Title: Dolichyl-diphosphooligosaccharide--protein glycosyltransferase subunit TMEM258 (Tmem258), Mus musculus

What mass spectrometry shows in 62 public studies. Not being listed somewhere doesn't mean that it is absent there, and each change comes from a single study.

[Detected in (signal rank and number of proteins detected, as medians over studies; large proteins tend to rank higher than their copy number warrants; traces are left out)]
  GT1-7 cells | no. 1100 of 4200 (1 study)
  thoracic aorta | no. 2300 of 7900 (1 study)
  bone marrow-derived macrophages | no. 2200 of 6300 (3 studies, 1100 to 3500)
  CD8+ T cells | no. 2300 of 6600 (3 studies, 2200 to 3200)
  MII oocytes | no. 2000 of 5200 (2 studies, 1900 to 2200)
  microglia | no. 2500 of 7800 (2 studies, 1400 to 3700)
  round spermatids | no. 2400 of 7000 (1 study)
  liver | no. 2300 of 5700 (17 studies, middle half 1700 to 3000)
  spermatocytes | no. 2500 of 7000 (1 study)
  granulosa cells | no. 1700 of 3200 (1 study)
  brown adipose tissue | no. 2500 of 5200 (2 studies, 1600 to 3300)
  skeletal muscle | no. 3000 of 7500 (2 studies, 2800 to 3200)
  embryonic fibroblasts | no. 2900 of 6900 (6 studies, 640 to 5000)
  jejunum | no. 3100 of 7600 (2 studies, 2800 to 3500)
  embryo | no. 2700 of 5400 (2 studies, 2600 to 2800)
  embryonic stem cells | no. 3200 of 7500 (2 studies, 2800 to 3700)
  hepatocytes | no. 3200 of 7100 (2 studies, 2000 to 4300)
  sciatic nerve | no. 3200 of 6800 (4 studies, 2000 to 4300)
  spermatogonia | no. 3400 of 7300 (1 study)
  hippocampus | no. 3400 of 6000 (3 studies, 3200 to 4200)
  head | no. 3400 of 5800 (1 study)
  brain | no. 4000 of 7500 (3 studies, 3300 to 5400)
  testis | no. 4400 of 8600 (1 study)
  cytotoxic T cells | no. 4200 of 6800 (2 studies, 4100 to 4200)
  spleen | no. 4900 of 8100 (3 studies, 2600 to 5200)

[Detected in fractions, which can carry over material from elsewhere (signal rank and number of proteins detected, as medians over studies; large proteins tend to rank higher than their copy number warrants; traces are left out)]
  embryonic stem cells, nucleus | no. 740 of 6700 (1 study)
  GT1-7 cells, light organelle pellet | no. 1000 of 3500 (1 study)
  cortical neuron soma, soma | no. 1400 of 5800 (1 study)
  brain microvessels, microvascular fragments | no. 1800 of 9100 (1 study)
  bone marrow, membranes | no. 2000 of 8900 (1 study)

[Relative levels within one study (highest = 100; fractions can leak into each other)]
  late 1-cell embryo 100, 4-cell embryo 87, late 2-cell embryo 80, 8-cell embryo 28, down to morula 14
  fractions of neural stem cells: nucleus 100, whole 47, cytosol 10
  fractions of 4T1 cells: 2800 g pellet 100, motile vesicles 98, blebbisomes 97, large extracellular vesicles 33, down to small extracellular vesicles 2

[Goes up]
  aortic arch of 10-week-old mice (formalin-fixed, paraffin-embedded); LmnaG609G/G609G progeria (Mmp13+/+) vs wild type: 1.7× (n=5)
  primary CD4+ T cells from mice transduced with an empty vector; CD3/CD28 activation for 24 h vs non-stimulated, empty vector: 1.9× (n=4)
  primary CD4+ T cells from mice transduced with an empty vector; CD3/CD28 activation for 48 h vs non-stimulated, empty vector: 2.2× (n=4)
  mouse oocytes and preimplantation embryos; late 1-cell embryo vs MII oocyte: 4× (n=3)
  liver of C57BL/6J mice; 4 weeks vs 1 week of age: 2× (n=10)
  sorted male germ cells from mouse testis; early pachytene vs zygotene spermatocytes: 1.6× (n=3)
  spleen of C57BL/6J mice; 4 weeks vs 1 week of age: 1.7× (n=10)

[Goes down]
  CD19+ B cells sorted from lymph nodes of adult C57BL/6 mice; LPS and IL-4 (24 h) vs naive: 3.7× (n=3)
  B cells purified from lymph nodes of adult C57BL/6 mice; anti-CD40 (40 h) vs naive: 9.3× (n=3)
  B cells purified from lymph nodes of adult C57BL/6 mice; anti-CD40 + IL-4 (40 h) vs naive: 7.5× (n=3)
  B cells purified from lymph nodes of adult C57BL/6 mice; anti-IgM + IL-4 (40 h) vs naive: 2× (n=3)
  primary CD4+ T cells from mice transduced with a Foxk1 vector vs primary CD4+ T cells from mice transduced with an empty vector; FOXK1 overexpression vs empty vector, both activated with CD3/CD28 for 48 h: 2.4× (n=4)

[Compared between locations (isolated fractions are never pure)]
  extracellular vesicles from mouse 4T1 breast cancer cells; MoVes vs small EVs: 45× higher (n=3)
  extracellular vesicles from mouse 4T1 breast cancer cells; MoVes vs large EVs: 2.6× higher (n=3)
  Mus musculus; Lgr5-high cells vs Lgr5-low cells: 4.8× higher (n=12)
  mouse neural stem cells; nucleus vs whole cell input: 2× higher (n=4)
  mouse neural stem cells; nucleus vs cytosol: 8.9× higher (n=4)